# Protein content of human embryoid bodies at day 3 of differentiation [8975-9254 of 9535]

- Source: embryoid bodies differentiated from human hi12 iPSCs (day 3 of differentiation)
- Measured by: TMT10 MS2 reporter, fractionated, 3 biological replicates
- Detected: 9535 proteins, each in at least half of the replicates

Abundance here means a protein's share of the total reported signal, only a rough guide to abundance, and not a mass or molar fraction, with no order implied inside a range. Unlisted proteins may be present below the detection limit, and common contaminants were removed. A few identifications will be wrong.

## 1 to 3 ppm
Alpha/beta hydrolase domain-containing protein 17A (ABHD17A) [Q96GS6]; 1-acylglycerol-3-phosphate O-acyltransferase ABHD5 (ABHD5) [Q8WTS1]; Ankyrin repeat- and BTB/POZ domain-containing protein 3 (ABTB3) [A6QL63]; Aggrecan core protein (ACAN) [P16112]; Acetylcholinesterase (ACHE) [P22303]; Actin maturation protease (ACTMAP) [Q5BKX5]; Manganese-dependent ADP-ribose/CDP-alcohol diphosphatase (ADPRM) [Q3LIE5]; Angiotensinogen (AGT) [P01019]; Retinaldehyde dehydrogenase 3 (ALDH1A3) [P47895]; UDP-N-acetylglucosamine transferase subunit ALG14 (ALG14) [Q96F25]; Angiomotin (AMOT) [Q4VCS5]; Aminopeptidase N (ANPEP) [P15144]; Adenine nucleotide translocase lysine N-methyltransferase (ANTKMT) [Q9BQD7]; AP-5 complex subunit beta-1 (AP5B1) [Q2VPB7]; Amyloid protein-binding protein 2 (APPBP2) [Q92624]; Rho GTPase-activating protein 22 (ARHGAP22) [Q7Z5H3]; Rho GDP-dissociation inhibitor 2 (ARHGDIB) [P52566]; Rho guanine nucleotide exchange factor 4 (ARHGEF4) [E7EV07]; ADP-ribosylation factor-like protein 13B (ARL13B) [Q3SXY8]; Polycomb group protein ASXL1 (ASXL1) [Q8IXJ9]; Activating transcription factor 7-interacting protein 2 (ATF7IP2) [Q5U623]; Cysteine protease ATG4A (ATG4A) [Q8WYN0]; Mitochondrial inner membrane protease ATP23 homolog (ATP23) [Q9Y6H3]; UDP-GalNAc:beta-1,3-N-acetylgalactosaminyltransferase 2 (B3GALNT2) [Q8NCR0]; Beta-1,4-N-acetylgalactosaminyltransferase 3 (B4GALNT3) [Q6L9W6]; BCL-6 corepressor-like protein 1 (BCORL1) [Q5H9F3]; Bone morphogenetic protein receptor type-2 (BMPR2) [Q13873]; B box and SPRY domain-containing protein (BSPRY) [Q5W0U4]; BTB/POZ domain-containing protein 9 (BTBD9) [Q96Q07]; Uncharacterized protein C1orf94 (C1orf94) [Q6P1W5].
Complement C1s subcomponent (C1S) [P09871]; Uncharacterized protein C5orf34 (C5orf34) [Q96MH7]; Uncharacterized protein C7orf57 (C7orf57) [Q8NEG2]; Carbonic anhydrase-related protein (CA8) [P35219]; Voltage-dependent L-type calcium channel subunit beta-3 (CACNB3) [P54284]; Caspase-10 (CASP10) [Q92851]; Coiled-coil and C2 domain-containing protein 2A (CC2D2A) [Q9P2K1]; Cyclin-Q (CCNQ) [Q8N1B3]; Centriole, cilia and spindle-associated protein (CCSAP) [Q6IQ19]; Serine-rich coiled-coil domain-containing protein 2 (CCSER2) [Q9H7U1]; Cyclin-dependent kinase inhibitor 1C (CDKN1C) [P49918]; Cell adhesion molecule-related/down-regulated by oncogenes (CDON) [Q4KMG0]; Centromere protein P (CENPP) [Q6IPU0]; Cilia- and flagella-associated protein 418 (CFAP418) [Q96NL8]; Glutathione-specific gamma-glutamylcyclotransferase 1 (CHAC1) [Q9BUX1]; Carbohydrate sulfotransferase 12 (CHST12) [Q9NRB3]; CBY1-interacting BAR domain-containing protein 1 (CIBAR1) [A1XBS5]; H(+)/Cl(-) exchange transporter 5 (CLCN5) [P51795]; Circadian locomoter output cycles protein kaput (CLOCK) [O15516]; Connector enhancer of kinase suppressor of ras 1 (CNKSR1) [Q969H4]; Centrobin (CNTROB) [Q8N137]; Coordinator of PRMT5 and differentiation stimulator (COPRS) [Q9NQ92]; 4-hydroxybenzoate polyprenyltransferase, mitochondrial (COQ2) [Q96H96]; Cytoplasmic polyadenylation element-binding protein 4 (CPEB4) [Q17RY0]; Cyclic AMP-responsive element-binding protein 3-like protein 2 (CREB3L2) [Q70SY1]; Cysteine-rich motor neuron 1 protein (CRIM1) [Q9NZV1]; CUE domain-containing protein 1 (CUEDC1) [Q9NWM3]; Death-associated protein kinase 2 (DAPK2) [Q9UIK4]; Discoidin, CUB and LCCL domain-containing protein 1 (DCBLD1) [Q8N8Z6]; Protocadherin-16 (DCHS1) [Q96JQ0].
DENN domain-containing protein 2A (DENND2A) [Q9ULE3]; DENN domain-containing protein 2C (DENND2C) [Q68D51]; DEP domain-containing mTOR-interacting protein (DEPTOR) [Q8TB45]; Disks large homolog 4 (DLG4) [P78352]; Dolichol kinase (DOLK) [Q9UPQ8]; DNA damage-regulated autophagy modulator protein 2 (DRAM2) [Q6UX65]; Dual specificity protein phosphatase 22 (DUSP22) [Q9NRW4]; ELL-associated factor 2 (EAF2) [Q96CJ1]; Ectodysplasin-A (EDA) [Q92838]; Early estrogen-induced gene 1 protein (EEIG1) [Q5T9C2]; EGF-containing fibulin-like extracellular matrix protein 2 (EFEMP2) [O95967]; Ephrin-B1 (EFNB1) [P98172]; EMILIN-1 (EMILIN1) [Q9Y6C2]; Enkurin domain-containing protein 1 (ENKD1) [Q9H0I2]; Endosomal transmembrane epsin interactor 1 (ENTREP1) [Q15884]; Ephrin type-B receptor 1 (EPHB1) [P54762]; Ethanolamine kinase 2 (ETNK2) [Q9NVF9]; Fanconi anemia core complex-associated protein 20 (FAAP20) [Q6NZ36]; Protein FAM131B (FAM131B) [Q86XD5]; Protein FAM219A (FAM219A) [Q8IW50]; Protein FAM219B (FAM219B) [Q5XKK7]; Fanconi anemia group F protein (FANCF) [Q9NPI8]; Failed axon connections homolog (FAXC) [Q5TGI0]; F-box/LRR-repeat protein 2 (FBXL2) [Q9UKC9]; F-box/LRR-repeat protein 4 (FBXL4) [Q9UKA2]; F-box/WD repeat-containing protein 9 (FBXW9) [Q5XUX1]; F-BAR domain only protein 1 (FCHO1) [O14526]; Tyrosine-protein kinase Fes/Fps (FES) [P07332]; Protein adenylyltransferase FICD (FICD) [Q9BVA6]; Choline/ethanolamine transporter FLVCR2 (FLVCR2) [Q9UPI3].
Formin like 1 (FMNL1) [K7EK60]; Fos-related antigen 2 (FOSL2) [P15408]; Forkhead box protein J2 (FOXJ2) [Q9P0K8]; Secreted frizzled-related protein 3 (FRZB) [Q92765]; Fizzy-related protein homolog (FZR1) [Q9UM11]; Beta-1,3-galactosyl-O-glycosyl-glycoprotein beta-1,6-N-acetylglucosaminyltransferase 4 (GCNT4) [Q9P109]; Gypsy retrotransposon integrase-like protein 1 (GIN1) [Q9NXP7]; Zinc finger protein GLI4 (GLI4) [P10075]; Glycosylated lysosomal membrane protein (GLMP) [Q8WWB7]; G protein-regulated inducer of neurite outgrowth 2 (GPRIN2) [O60269]; Protein GREB1 (GREB1) [Q4ZG55]; E3 ubiquitin-protein ligase HACE1 (HACE1) [Q8IYU2]; Host cell factor 2 (HCFC2) [Q9Y5Z7]; Hypoxia-inducible factor 1-alpha (HIF1A) [Q16665]; Heparan-sulfate 6-O-sulfotransferase 2 (HS6ST2) [Q96MM7]; Interferon-induced protein with tetratricopeptide repeats 3 (IFIT3) [O14879]; Intraflagellar transport protein 80 homolog (IFT80) [Q9P2H3]; Insulin-like growth factor-binding protein complex acid labile subunit (IGFALS) [P35858]; Immunoglobulin superfamily member 21 (IGSF21) [Q96ID5]; Inhibitor of nuclear factor kappa-B kinase subunit epsilon (IKBKE) [Q14164]; Interleukin-27 receptor subunit alpha (IL27RA) [Q6UWB1]; Mitochondrial inner membrane protease subunit 2 (IMMP2L) [Q96T52]; Inositol polyphosphate 1-phosphatase (INPP1) [P49441]; Actin-binding protein IPP (IPP) [Q9Y573]; Interleukin-1 receptor-associated kinase 3 (IRAK3) [Q9Y616]; Tyrosine-protein kinase JAK2 (JAK2) [O60674]; Jerky protein homolog-like (JRKL) [Q9Y4A0]; Potassium channel subfamily K member 6 (KCNK6) [Q9Y257]; BTB/POZ domain-containing protein KCTD18 (KCTD18) [Q6PI47]; Kinesin-like protein KIF26A (KIF26A) [Q9ULI4].
Kinesin-like protein KIFC3 (KIFC3) [Q9BVG8]; Krueppel-like factor 13 (KLF13) [Q9Y2Y9]; Histone-lysine N-methyltransferase KMT5B (KMT5B) [Q4FZB7]; Ligand-dependent nuclear receptor corepressor-like protein (LCORL) [Q8N3X6]; Lysophosphatidic acid receptor 2 (LPAR2) [Q9HBW0]; Phosphatidate phosphatase LPIN1 (LPIN1) [Q14693]; Protein LRATD1 (LRATD1) [Q96KN4]; Low-density lipoprotein receptor-related protein 5 (LRP5) [O75197]; Leucine-rich repeat-containing protein 49 (LRRC49) [Q8IUZ0]; LysM and putative peptidoglycan-binding domain-containing protein 3 (LYSMD3) [Q7Z3D4]; Melanoma-associated antigen H1 (MAGEH1) [Q9H213]; Mastermind-like protein 2 (MAML2) [Q8IZL2]; Mannosyl-oligosaccharide 1,2-alpha-mannosidase IC (MAN1C1) [Q9NR34]; Mitogen-activated protein kinase kinase kinase 11 (MAP3K11) [Q16584]; Megakaryocyte-associated tyrosine-protein kinase (MATK) [P42679]; Nuclear protein MDM1 (MDM1) [Q8TC05]; E3 ubiquitin-protein ligase Mdm2 (MDM2) [Q00987]; Tyrosine-protein kinase Mer (MERTK) [Q12866]; Methyltransferase-like protein 22 (METTL22) [Q9BUU2]; Microfibril-associated glycoprotein 3 (MFAP3) [P55082]; Mitoguardin 2 (MIGA2) [Q7L4E1]; Motile sperm domain-containing protein 3 (MOSPD3) [O75425]; DBH-like monooxygenase protein 1 (MOXD1) [Q6UVY6]; M-phase-specific PLK1-interacting protein (MPLKIP) [Q8TAP9]; MORF4 family-associated protein 1 (MRFAP1) [Q9Y605]; Microtubule cross-linking factor 3 (MTCL3) [Q5TF21]; Protein NATD1 (NATD1) [Q8N6N6]; Uncharacterized protein NKAPD1 (NKAPD1) [Q6ZUT1]; Nitric oxide synthase 1 (NOS1) [P29475]; Nuclear receptor-interacting protein 3 (NRIP3) [Q9NQ35].
Neuropilin-1 (NRP1) [O14786]; Putative methyltransferase NSUN7 (NSUN7) [Q8NE18]; Neurotrimin (NTM) [Q9P121]; Acyl-coenzyme A diphosphatase NUDT19 (NUDT19) [A8MXV4]; Olfactomedin-like protein 2B (OLFML2B) [Q68BL8]; Alpha-1-acid glycoprotein 2 (ORM2) [P19652]; Polyadenylate-binding protein 4-like (PABPC4L) [P0CB38]; Membrane progestin receptor alpha (PAQR7) [Q86WK9]; Poly(rC)-binding protein 4 (PCBP4) [P57723]; Protocadherin alpha-9 (PCDHA9/PCDHA7/PCDHA6/…) [Q9Y5H5]; Protocadherin gamma-B6 (PCDHGB6/PCDHGB3) [Q9Y5F9]; Pecanex-like protein 3 (PCNX3) [Q9H6A9]; Proprotein convertase subtilisin/kexin type 9 (PCSK9) [Q8NBP7]; Platelet-derived growth factor receptor-like protein (PDGFRL) [Q15198]; Protein-glucosylgalactosylhydroxylysine glucosidase (PGGHG) [Q32M88]; Protein PHTF2 (PHTF2) [Q8N3S3]; Phosphatidylinositol N-acetylglucosaminyltransferase subunit C (PIGC) [Q92535]; 85/88 kDa calcium-independent phospholipase A2 (PLA2G6) [O60733]; Pleckstrin homology domain-containing family H member 1 (PLEKHH1) [Q9ULM0]; Plexin-A2 (PLXNA2) [O75051]; POTE ankyrin domain family member I (POTEI) [P0CG38]; Protein phosphatase 1 regulatory subunit 15B (PPP1R15B) [Q5SWA1]; Protein phosphatase 1 regulatory inhibitor subunit 16B (PPP1R16B) [Q96T49]; Serine/threonine-protein phosphatase 2A regulatory subunit B'' subunit gamma (PPP2R3C) [Q969Q6]; Serine/threonine-protein phosphatase 2B catalytic subunit gamma isoform (PPP3CC) [P48454]; Protein phosphatase PTC7 homolog (PPTC7) [Q8NI37]; Prickle planar cell polarity protein 3 (PRICKLE3) [O43900]; 5'-AMP-activated protein kinase subunit gamma-2 (PRKAG2) [Q9UGJ0]; cAMP-dependent protein kinase catalytic subunit PRKX (PRKX) [P51817]; Peroxiredoxin-like 2C (PRXL2C) [Q7RTV5].
Presenilin-2 (PSEN2) [P49810]; PWWP domain-containing protein 2B (PWWP2B) [Q6NUJ5]; Ras-related protein Rab-6D (RAB6D) [Q53S08]; Ras-associating and dilute domain-containing protein (RADIL) [Q96JH8]; Ran-binding protein 17 (RANBP17) [Q9H2T7]; Retinoic acid receptor alpha (RARA) [P10276]; Ras-like protein family member 12 (RASL12) [Q9NYN1]; RNA binding motif protein 23 (RBM23) [G3XAP0]; Calcipressin-3 (RCAN3) [Q9UKA8]; RCC1 and BTB domain-containing protein 2 (RCBTB2) [O95199]; RalBP1-associated Eps domain-containing protein 2 (REPS2) [Q8NFH8]; DNA repair protein REV1 (REV1) [Q9UBZ9]; Regucalcin (RGN) [Q15493]; Rho-related GTP-binding protein RhoU (RHOU) [Q7L0Q8]; Rhophilin-1 (RHPN1) [Q8TCX5]; E3 ubiquitin-protein ligase RNF135 (RNF135) [Q8IUD6]; E3 ubiquitin-protein ligase RNF185 (RNF185) [Q96GF1]; E3 ubiquitin-protein ligase RNF19A (RNF19A) [Q9NV58]; Ras-related GTP-binding protein D (RRAGD) [Q9NQL2]; Scavenger receptor class A member 3 (SCARA3) [Q6AZY7]; Semaphorin-3D (SEMA3D) [O95025]; Semaphorin-6D (SEMA6D) [Q8NFY4]; SUMO-interacting motif-containing protein 1 (SIMC1) [Q8NDZ2]; MFS-type transporter SLC18B1 (SLC18B1) [Q6NT16]; Mitoferrin-2 (SLC25A28) [Q96A46]; Mitochondrial outer membrane protein SLC25A46 (SLC25A46) [Q96AG3]; Solute carrier family 2, facilitated glucose transporter member 4 (SLC2A4) [P14672]; Solute carrier family 35 member E2A (SLC35E2A/SLC35E2B) [P0CK97]; Solute carrier family 35 member G2 (SLC35G2) [Q8TBE7]; Small integral membrane protein 19 (SMIM19) [Q96E16].
SPARC-related modular calcium-binding protein 2 (SMOC2) [Q9H3U7]; E3 ubiquitin-protein ligase SMURF1 (SMURF1) [Q9HCE7]; Zinc finger protein SNAI1 (SNAI1) [O95863]; Sorting nexin-24 (SNX24) [Q9Y343]; Extracellular superoxide dismutase [Cu-Zn] (SOD3) [P08294]; Transcription factor SOX-12 (SOX12) [O15370]; Spermatogenesis-associated protein 2-like protein (SPATA2L) [Q8IUW3]; Signal peptide peptidase-like 3 (SPPL3) [Q8TCT6]; DNA-dependent metalloprotease SPRTN (SPRTN) [Q9H040]; SRC kinase signaling inhibitor 1 (SRCIN1) [Q9C0H9]; STEAP1 protein (STEAP1) [Q9UHE8]; STE20-related kinase adapter protein beta (STRADB) [Q9C0K7]; Syntaxin-binding protein 5 (STXBP5) [Q5T5C0]; Syntaxin-binding protein 5-like (STXBP5L) [Q9Y2K9]; Synaptotagmin-like protein 1 (SYTL1) [Q8IYJ3]; Transcription initiation factor TFIID subunit 13 (TAF13) [Q15543]; Tafazzin (TAFAZZIN) [Q16635]; TBC1 domain family member 14 (TBC1D14) [Q9P2M4]; Teneurin-4 (TENM4) [Q6N022]; Calcineurin B homologous protein 3 (TESC) [Q96BS2]; Tesmin (TESMIN) [Q9Y4I5]; Methylcytosine dioxygenase TET3 (TET3) [O43151]; Tissue factor pathway inhibitor (TFPI) [P10646]; Homeobox protein TGIF2 (TGIF2) [Q9GZN2]; Transmembrane protein 169 (TMEM169) [Q96HH4]; Transmembrane protein 242 (TMEM242) [Q9NWH2]; Transmembrane protein 256 (TMEM256) [Q8N2U0]; Transmembrane protein 92 (TMEM92) [Q6UXU6]; Tumor necrosis factor-inducible gene 6 protein (TNFAIP6) [P98066]; Tumor necrosis factor receptor superfamily member 10D (TNFRSF10D) [Q9UBN6].
Non-receptor tyrosine-protein kinase TNK1 (TNK1) [Q13470]; Trinucleotide repeat-containing gene 6C protein (TNRC6C) [Q9HCJ0]; Protein Tob1 (TOB1) [P50616]; Two pore channel protein 2 (TPCN2) [Q8NHX9]; TNF receptor-associated factor 3 (TRAF3) [Q13114]; E3 ubiquitin-protein ligase TRIM47 (TRIM47) [Q96LD4]; E3 ubiquitin-protein ligase TRIM62 (TRIM62) [Q9BVG3]; tRNA (uracil-5-)-methyltransferase homolog B (TRMT2B) [Q96GJ1]; Tubby protein homolog (TUB) [P50607]; Ubiquitin carboxyl-terminal hydrolase 30 (USP30) [Q70CQ3]; Ubiquitin carboxyl-terminal hydrolase 31 (USP31) [Q70CQ4]; von Willebrand factor A domain-containing protein 2 (VWA2) [Q5GFL6]; Protein Wnt-5a (WNT5A/WNT5B) [P41221]; Wilms tumor protein 1-interacting protein (WTIP) [A6NIX2]; Tyrosine-protein kinase ZAP-70 (ZAP70) [P43403]; Zinc finger and BTB domain-containing protein 46 (ZBTB46) [Q86UZ6]; Zinc finger CCHC domain-containing protein 2 (ZCCHC2) [Q9C0B9]; Zinc finger matrin-type protein 3 (ZMAT3) [Q9HA38]; Zinc finger protein 124 (ZNF124) [Q15973]; Zinc finger protein 18 (ZNF18) [P17022]; Zinc finger protein 354A (ZNF354A) [O60765]; Zinc finger protein 443 (ZNF443/ZNF799) [Q9Y2A4]; Zinc finger protein 446 (ZNF446) [Q9NWS9]; Zinc finger protein 468 (ZNF468) [Q5VIY5]; Zinc finger protein 484 (ZNF484) [Q5JVG2]; Zinc finger protein 486 (ZNF486) [Q96H40]; Zinc finger protein 510 (ZNF510) [Q9Y2H8]; Zinc finger protein 529 (ZNF529) [Q6P280]; Zinc finger protein 549 (ZNF549) [Q6P9A3]; Zinc finger protein 597 (ZNF597) [Q96LX8].
Zinc finger protein 606 (ZNF606) [Q8WXB4]; Zinc finger protein 615 (ZNF615) [M0R0F8]; Zinc finger protein 628 (ZNF628) [Q5EBL2]; Zinc finger protein 680 (ZNF680) [Q8NEM1]; Zinc finger protein 692 (ZNF692) [Q9BU19]; Zinc finger protein 777 (ZNF777) [Q9ULD5]; Zinc finger protein 841 (ZNF841) [Q6ZN19]; Ubiquitin thioesterase ZRANB1 (ZRANB1) [Q9UGI0]; Zinc finger and SCAN domain-containing protein 25 (ZSCAN25) [Q6NSZ9]; Uncharacterized protein ZSWIM9 (ZSWIM9) [Q86XI8].